== Ribosomal protein uS12 methylthiotransferase RimO (rimO) in Pseudomonas putida [Q88NL0] ==

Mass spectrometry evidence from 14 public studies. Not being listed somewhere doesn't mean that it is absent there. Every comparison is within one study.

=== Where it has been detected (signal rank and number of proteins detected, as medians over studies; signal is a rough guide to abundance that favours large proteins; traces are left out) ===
cultured cells	no. 880 of 2000 (14 studies, middle half 840 to 990)

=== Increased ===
gacA deletion vs parent strain — engineered Pseudomonas putida KT2440 strain 2162 cells — 1.6x (n=4)

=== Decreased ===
acetate vs glucose as carbon source — Pseudomonas putida KT2440 wild-type strain cultures — 3x (n=3)
1 g/L isoprenol vs glucose — Pseudomonas putida KT2440 wild-type cells carrying plasmid pTE518 — 2.2x (n=2)
2 g/L isoprenol vs glucose — Pseudomonas putida KT2440 wild-type cells carrying plasmid pTE518 — 2.6x (n=2)
30 mM NaF vs no NaF in PP_3125 deletion — Pseudomonas putida KT2440 cells in early exponential growth — 2.2x (n=3)
0.2 mM NaF vs no NaF in crcB deletion — Pseudomonas putida KT2440 cells in early exponential growth — 1.9x (n=3)